**At5g15980, Small ribosomal subunit protein mS81 (rPPR8), Arabidopsis thaliana**

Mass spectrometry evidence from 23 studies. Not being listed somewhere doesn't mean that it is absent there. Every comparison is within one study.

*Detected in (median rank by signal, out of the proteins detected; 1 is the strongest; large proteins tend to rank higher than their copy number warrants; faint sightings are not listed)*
  embryo	rank 350 of 1900 (1 study)
  cell suspension culture	rank 1400 of 4800 (1 study)
  mature pollen	rank 1300 of 3700 (1 study)
  root	rank 2700 of 6600 (5 studies, 1500 to 3300)
  cultured cells	rank 2000 of 3500 (3 studies, 1300 to 2400)
  seedling	rank 2900 of 5500 (4 studies, 2400 to 4300)
  whole plant	rank 3600 of 7700 (2 studies, 2600 to 4500)
  seed	rank 4700 of 7800 (1 study)

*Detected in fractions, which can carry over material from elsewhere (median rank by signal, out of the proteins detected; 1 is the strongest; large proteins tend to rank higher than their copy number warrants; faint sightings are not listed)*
  cultured cells, clathrin-coated vesicles	rank 270 of 3400 (1 study)

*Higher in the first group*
  leaves of mature rosette of Arabidopsis thaliana | ciaf1-1 mutant vs wild type Col-0 | 1.5-fold (n=2)
  seeds of Arabidopsis thaliana accession Col-0 | imbibed (48 h) vs after-ripened seeds, monosomal fraction | 4.6-fold (n=3)
  seeds of Arabidopsis thaliana accession Col-0 | imbibed (48 h) vs freshly harvested seeds, polysomal fraction | 5.1-fold (n=3)
  8-day-old dark-grown seedlings of Arabidopsis thaliana | lon1-1 mutant vs wild type Col-0 | 2.2-fold (n=3)
  Arabidopsis thaliana plants | carbon starvation vs control with carbon, in atg5 knockout | 1.6-fold (n=4)
  Arabidopsis thaliana plants | carbon starvation vs control with carbon, in atg8 nine-gene mutant | 1.8-fold (n=4)

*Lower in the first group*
  seeds of Arabidopsis thaliana accession Cvi-0 vs seeds of Arabidopsis thaliana accession Col-0 | Cvi-0 vs Col-0, imbibed seeds, monosomal fraction | 5.1-fold (n=3)
  Arabidopsis thaliana Col-0 plants | nitrogen starvation vs control with nitrogen | 2.1-fold (n=4)
  Arabidopsis thaliana plants | nitrogen starvation vs control with nitrogen, in atg5 knockout | 1.6-fold (n=4)
  Arabidopsis thaliana plants | nitrogen starvation vs control with nitrogen, in atg7 knockout | 2-fold (n=4)
  Arabidopsis thaliana plants | nitrogen starvation vs control with nitrogen, in atg8 nine-gene mutant | 1.9-fold (n=4)

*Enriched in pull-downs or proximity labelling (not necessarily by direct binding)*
  mitochondria from flower buds of Arabidopsis thaliana expressing the IMTACT construct | IMTACT affinity-purified vs crude mitochondrial fraction, flower buds | 2.1-fold (n=4)
  anti-HA pull-downs from mitochondria purified from Arabidopsis thaliana | mtIF3-HA pull-down vs wild-type control pull-down | 9.5-fold (n=2)